== Bos taurus SPTBN2 Spectrin beta chain ==

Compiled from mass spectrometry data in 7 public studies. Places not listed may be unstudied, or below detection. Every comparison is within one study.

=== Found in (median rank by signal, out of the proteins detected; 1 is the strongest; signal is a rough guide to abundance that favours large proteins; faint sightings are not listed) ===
  rumen epithelium	no. 340 of 3000 (1 study)
  arcuate nucleus	no. 500 of 4300 (1 study)
  kidney	no. 640 of 5200 (1 study)
  cerebral cortex	no. 370 of 1200 (1 study)
  peripheral blood lymphocytes	no. 1100 of 1900 (1 study)

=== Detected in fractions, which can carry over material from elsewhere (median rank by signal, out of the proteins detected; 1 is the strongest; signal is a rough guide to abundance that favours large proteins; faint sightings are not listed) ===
  uterine fluid, extracellular vesicles	no. 170 of 1200 (1 study)

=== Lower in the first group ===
  high plane of nutrition vs moderate plane of nutrition [anterior pituitary gland of 21-week-old Angus heifer calves]: 1.6× (n=12)